**BP0162 Membrane protein in Bordetella pertussis**

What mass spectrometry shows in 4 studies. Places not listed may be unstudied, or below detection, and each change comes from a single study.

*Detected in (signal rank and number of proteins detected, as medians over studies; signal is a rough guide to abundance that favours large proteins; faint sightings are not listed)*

* cultured cells [rank 430 of 1500 (4 studies, 120 to 770)]

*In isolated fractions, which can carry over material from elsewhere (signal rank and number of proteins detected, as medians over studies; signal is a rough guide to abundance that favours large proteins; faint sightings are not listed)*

* cultured cells, culture medium [rank 140 of 710 (1 study)]

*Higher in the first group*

* 50 mM MgSO4 modulating conditions vs non-modulating conditions, in wild type, in Bordetella pertussis Tohama I cells grown in Stainer-Scholte medium: 2x (n=5)